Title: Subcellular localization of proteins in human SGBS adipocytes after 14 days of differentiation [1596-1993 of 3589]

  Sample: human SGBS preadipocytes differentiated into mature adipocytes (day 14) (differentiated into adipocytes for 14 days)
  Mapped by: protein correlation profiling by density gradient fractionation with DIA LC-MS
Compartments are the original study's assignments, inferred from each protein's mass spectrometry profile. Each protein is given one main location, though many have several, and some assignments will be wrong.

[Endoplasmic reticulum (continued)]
symbol	note
PRDX4	
PREB	
PRKCSH	
PRPF38A	UniProt's location: nucleus
PRRC2A	UniProt's location: cytoplasm and nucleus
PRRC2C	UniProt's location: cytoplasm and stress granule
PSAP	UniProt's location: lysosome and secreted
PTBP2	
PTDSS2	
PTPN1	
PTRH2	UniProt's location: mitochondrion
PUM2	UniProt's location: cytoplasm and cytoplasmic granule
RAB21	
RAB32	UniProt's location: mitochondrion and cytoplasmic vesicle
RAB33B	
RAB8B	UniProt's location: cell membrane and cytoplasmic vesicle
RAB9A	
RAP1B	UniProt's location: cell membrane and cytoplasm
RASA4	UniProt's location: cytoplasm and cytosol
RBMS2	UniProt's location: nucleus
RBP4	UniProt's location: secreted
RCN1	
RCN2	
RCN3	
RDH11	
RDH14	
REEP3	
REEP4	
REEP5	
RETREG2	
RETREG3	
RETSAT	
RFT1	
RHBDD1	
RINT1	
RNF170	
RPN1	
RPN2	
RPP25L	UniProt's location: nucleus
RRBP1	
RTN3	
RUSF1	
SACM1L	
SARAF	
SCAP	
SCD	
SCFD1	
SCFD2	
SDF2	UniProt's location: secreted
SDF2L1	
SEC11A	
SEC22B	
SEC61A1	
SEC61B	
SEC62	
SEC63	
SECISBP2L	
SEL1L	
SERPINH1	
SERPINI1	UniProt's location: secreted and cytoplasmic vesicle
SGPL1	
SIDT2	UniProt's location: lysosome and cell membrane
SIL1	
SLC17A5	UniProt's location: basolateral cell membrane and cytoplasmic vesicle
SLC27A1	UniProt's location: cell membrane and endomembrane system
SLC27A3	UniProt's location: mitochondrion
SLC27A4	
SLC29A3	
SLC35B1	
SLC39A7	
SLC66A2	
SLMAP	
SMIM13	
SMPD4	
SMURF1	UniProt's location: cytoplasm and cell membrane
SND1	UniProt's location: cytoplasm and nucleus
SNX13	
SPARC	UniProt's location: secreted and extracellular space
SPCS1	
SPCS3	
SPPL2A	UniProt's location: late endosome membrane and lysosome
SPTLC1	
SREBF1	
SRPRA	
SSR4	
ST7	
STBD1	
STIM1	
STS	
STT3A	
STT3B	
SUMF2	
SURF4	
SYNPO2	UniProt's location: nucleus and cytoplasm
SYVN1	
TAOK2	UniProt's location: cytoplasmic vesicle membrane and cytoplasm
TAP1	
TAP2	
TAPT1	UniProt's location: cytoplasm and cytoskeleton
TBC1D20	
TBL2	
TDRD3	UniProt's location: cytoplasm and nucleus
TECR	
TEX2	
TF	UniProt's location: secreted
THEM6	UniProt's location: secreted
TMEM109	
TMEM120A	
TMEM131	
TMEM184C	
TMEM208	
TMEM230	
TMEM245	
TMEM39B	
TMEM41A	
TMEM43	
TMEM68	
TMTC3	
TMUB1	
TMUB2	
TMX1	
TMX3	
TMX4	
TNRC6A	UniProt's location: cytoplasm and p-body
TOR1AIP2	
TOR3A	
TRAM1	
TREX1	
TRIQK	
TSPAN3	
TTC3	UniProt's location: nucleus and cytoplasm
TUSC3	
TXNDC11	
TXNDC12	
TXNDC15	UniProt's location: cell projection and cilium membrane
TXNDC5	
UBAC2	
UBAP2L	UniProt's location: nucleus and chromosome
UFL1	
UFSP2	
UGGT1	
UPF1	UniProt's location: cytoplasm and p-body
USE1	
USP10	UniProt's location: cytoplasm and nucleus
USP33	UniProt's location: cytoplasm and perinuclear region
USP8	UniProt's location: cytoplasm and nucleus
VAPA	
VAPB	
VKORC1L1	
VMA12	
VMA22	
WFS1	
WLS	
XXYLT1	
YIF1B	
YTHDF1	UniProt's location: cytoplasm and p-body
YTHDF3	
ZC3H7B	UniProt's location: nucleus
ZCCHC24	
ZMPSTE24	
ZNF598	UniProt's location: cytoplasm and cytosol
ZW10	

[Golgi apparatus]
gene_name	note
A0A1W2PQ13	
ABCA6	
ABHD13	
ABHD14A	UniProt's location: cytoplasm and membrane
ACE	
APLP2	UniProt's location: cell membrane and nucleus
ATP7A	
ATP9B	
B3GALT6	
B3GAT3	
B3GNT2	
B3GNT9	
B4GALT1	
B4GALT3	
B4GALT7	
BET1L	
BLZF1	
BPNT2	
C1GALT1	
C1GALT1C1	
CCDC126	UniProt's location: secreted
CEP131	UniProt's location: cytoplasm and cytoskeleton
CHMP5	UniProt's location: cytoplasm and cytosol
CHST12	
CHST3	
CHSY3	
CLCN3	
CLDND1	
CLEC16A	UniProt's location: endosome membrane and lysosome
CNNM3	UniProt's location: cell membrane
CPD	UniProt's location: cell membrane
CTU2	UniProt's location: cytoplasm
CUX1	
DEF8	
DIMT1	UniProt's location: nucleus and nucleoplasm
DIPK1A	
DNAJB9	UniProt's location: endoplasmic reticulum
DSE	
DSEL	
EIF4G2	
ENTPD6	
ERGIC1	
ERGIC3	
ERN1	UniProt's location: endoplasmic reticulum
EXTL3	
FAM120A	
FAM174A	
FAM20B	
FAM20C	
FAM3A	UniProt's location: secreted
FAM3C	UniProt's location: secreted and cytoplasmic vesicle
FKRP	
FUT8	
GALNT1	
GALNT10	
GALNT11	
GALNT2	
GALNT4	
GALNT7	
GJC1	UniProt's location: cell membrane and cell junction
GLCE	
GLG1	
GLT8D2	
GOLGA1	
GOLGA2	
GOLGA4	
GOLGA5	
GOLGB1	
GOLIM4	
GOLM1	
GOLM2	
GORAB	
GORASP2	
GOSR1	
GPR107	
GPR108	
IGF2BP1	UniProt's location: nucleus and cytoplasm
IGFBP5	UniProt's location: secreted and cytoplasm
KCT2	
KDELR2	
KIAA0319L	
LDLR	
LMAN1	
LMAN2	
LRCH4	UniProt's location: cell membrane
LRP10	
LRP1B	
MAN1A1	
MAN1A2	
MAN1B1	UniProt's location: endoplasmic reticulum
MAN2A1	
MAN2A2	
MANEA	
MARF1	UniProt's location: peroxisome
MBTPS1	
MCFD2	
MEGF9	
METTL9	
MFSD14B	
MGAT1	
MGAT2	
NAALADL2	
NAPG	
NDFIP1	
NDST1	
NDST2	
NEGR1	UniProt's location: cell membrane
NUCB1	
NXN	UniProt's location: cytoplasm and cytosol
OAF	
PAM	UniProt's location: cytoplasmic vesicle and secretory vesicle membrane
PCDHGB4	UniProt's location: cell membrane
PCSK7	
PCYOX1L	UniProt's location: secreted
PDGFRA	
PGAP4	
PI4K2B	
PID1	UniProt's location: cytoplasm
PIGQ	
POMGNT1	
PORCN	UniProt's location: endoplasmic reticulum
PPM1L	
PRRC2B	
PTTG1IP	
QSOX2	
RAB1A	
RAB1B	UniProt's location: cytoplasm and membrane
RAB2A	
RAB3D	UniProt's location: cell membrane
RC3H1	UniProt's location: cytoplasm and p-body
RELA	
RER1	
RFC1	UniProt's location: nucleus
RHOG	UniProt's location: cell membrane
RNFT1	UniProt's location: endoplasmic reticulum
RUFY2	UniProt's location: nucleus
SCYL3	
SDF4	
SERPINF1	UniProt's location: secreted and melanosome
SEZ6L2	
SFT2D2	
SLC30A5	
SLC30A7	
SLC31A1	UniProt's location: cell membrane and early endosome membrane
SLC33A1	UniProt's location: endoplasmic reticulum
SLC35A5	
SLC35B2	
SLC35E1	
SLC38A10	
SLC39A3	UniProt's location: cell membrane and apical cell membrane
SNAP47	
SNX29	
SPAST	
SPRYD7	
ST3GAL1	
ST3GAL4	
ST6GALNAC4	
STEAP2	UniProt's location: endosome membrane and cell membrane
STOML1	
STX5	
STX8	
TGS1	UniProt's location: cytoplasm and nucleus
TM9SF2	
TM9SF3	
TM9SF4	
TMED1	
TMED10	
TMED2	
TMED4	UniProt's location: endoplasmic reticulum
TMED9	
TMEM134	
TMEM165	
TMEM248	
TMF1	
TNFRSF1A	
TNK2	
TRIM4	UniProt's location: cytoplasm
TSKU	UniProt's location: secreted
USP12	UniProt's location: nucleus and cytoplasm
USP46	UniProt's location: cytoplasm
UXS1	
VAMP2	UniProt's location: cytoplasmic vesicle and secretory vesicle
VSTM4	UniProt's location: secreted and cell membrane
VTI1B	UniProt's location: early endosome membrane and late endosome membrane
WWOX	
WWP2	UniProt's location: nucleus
XYLT2	
YIPF3	
YIPF4	
YIPF5	
YLPM1	UniProt's location: nucleus
ZDHHC17	
ZDHHC21	
ZFPL1	
ZFYVE21	UniProt's location: cell junction and focal adhesion

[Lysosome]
symbol	note
ABCC10	UniProt's location: cell membrane and basolateral cell membrane
ACP2	
AGA	
ARSA	
ARSB	
ARSG	
ATRAID	
CLN5	
CREG1	
CTBS	
CTSA	
CTSB	
CTSC	
CTSL	
CTSZ	
DNASE2	
DPP7	
EPDR1	
FLOT1	
FLOT2	
FRRS1	
FUCA1	
FUCA2	UniProt's location: secreted
GAA	
GALNS	
GBA1	
GGH	
GLA	
GLB1	
GLMP	
GNS	
GPNMB	
GUSB	
HAUS5	UniProt's location: cytoplasm and cytoskeleton
HEXA	
HEXB	
HGSNAT	
IDUA	
IFI30	
LAMP2	
LGALS3BP	UniProt's location: secreted and extracellular space